== PF3D7_0624600 – SNF2 helicase, putative, Plasmodium falciparum [C6KT82] ==

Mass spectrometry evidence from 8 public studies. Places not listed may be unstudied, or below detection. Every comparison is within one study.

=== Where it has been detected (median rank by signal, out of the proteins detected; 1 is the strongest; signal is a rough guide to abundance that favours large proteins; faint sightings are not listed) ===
gametocytes | rank 590 of 4300 (1 study)
cultured cells (Plasmodium falciparum with Homo sapiens) | rank 510 of 2500 (1 study)
asexual blood stage (Plasmodium falciparum with Homo sapiens) | rank 850 of 5900 (1 study)
cultured cells | rank 690 of 3800 (2 studies, 470 to 900)
stage V gametocytes | rank 1200 of 2300 (1 study)

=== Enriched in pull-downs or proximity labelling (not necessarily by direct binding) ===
PF3D7_0306100-GFP pull-down vs control beads — GFP-trap pull-downs from nuclear extract of mixed-stage asexual Plasmodium falciparum 3D7 parasites — 2.3-fold (n=4)
PF3D7_1451200-GFP pull-down vs control beads — GFP-trap pull-downs from nuclear extract of mixed-stage asexual Plasmodium falciparum 3D7 parasites — 2.8-fold (n=4)
PfAP2-P-3HA pull-down vs control pull-down — anti-HA immunoprecipitates from Plasmodium falciparum DiCre clone II3 parasites in human erythrocytes at 16 h post-invasion — 15-fold (n=3)
PfSAMS-GFP-BirA pull-down vs wild-type NF54 control pull-down — streptavidin pull-downs from schizont-stage Plasmodium falciparum NF54 parasites cultured in human erythrocytes — 8.1-fold (n=3)